# Oxylipin and fatty acid panel in human EDTA plasma at baseline of an omega-3 supplementation study

This plasma was drawn from healthy adults into EDTA anticoagulant tubes and separated without clotting. The samples were taken before a week of fish-oil capsules supplying eicosapentaenoic acid (EPA) and docosahexaenoic acid (DHA). Oxylipins, free fatty acids and lysophospholipids were measured by targeted LC-MS/MS after solid-phase extraction.

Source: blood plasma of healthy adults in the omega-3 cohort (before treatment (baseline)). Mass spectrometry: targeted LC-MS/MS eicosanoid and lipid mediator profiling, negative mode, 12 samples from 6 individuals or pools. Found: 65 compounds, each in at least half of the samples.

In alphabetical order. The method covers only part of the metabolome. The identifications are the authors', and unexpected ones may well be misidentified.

  11,12-DiHETrE
  12,13-DiHOME
  12-HETE or 8-HETE
  13-HOTrE
  13-OxoODE
  14,15-DiHETrE
  14,15-EET
  15-deoxy-PGJ2
  15-HETE
  16-HETE
  17,18-DiHETE
  18-HEPE
  18-HETE
  19-HETE
  20-HETE
  22-HDoHE
  5,6-EET
  5-HETE
  9,10-DiHOME
  9-HOTrE
  9-HpODE
  Adrenic acid
  alpha-Linolenic acid
  Arachidonic acid
  Cholic acid
  Deoxycholic acid
  DHA
  Dihomo-gamma-linolenic acid
  Docosapentaenoic acid
  DPA
  EPA
  gamma-Linolenic acid
  Glycocholic acid
  Glycodeoxycholic acid
  HHTrE
  HpODE
  Linoleic acid
  LPC 0:0/18:2
  LPC 0:0/20:4
  LPC 0:0/20:5
  LPC 0:0/22:5
  LPC 0:0/22:6
  LPC 18:2/0:0
  LPC 20:4/0:0
  LPC 20:5/0:0
  LPC 22:5/0:0
  LPC 22:6/0:0
  LPE 0:0/16:0
  LPE 0:0/18:1
  LPE 0:0/18:2
  LPE 0:0/20:4
  LPE 0:0/20:5
  LPE 0:0/22:6
  LPE 16:0/0:0
  LPE 18:1/0:0
  LPE 18:2/0:0
  LPE 20:4/0:0
  LPE 20:5/0:0
  LPE 22:6/0:0
  LTB4 or 12-epi-LTB4
  Oleic acid
  Palmitic acid
  PGE2
  S1P
  TXB2

Omega-3 derived species are in the panel, including EPA, DHA, 18-HEPE, 17,18-DiHETE and 22-HDoHE. These are the compounds most relevant to a fish-oil intervention. Acyl-position isomers of several lysophospholipids are listed separately. The 12 samples come from only 6 people, so they are not independent individuals.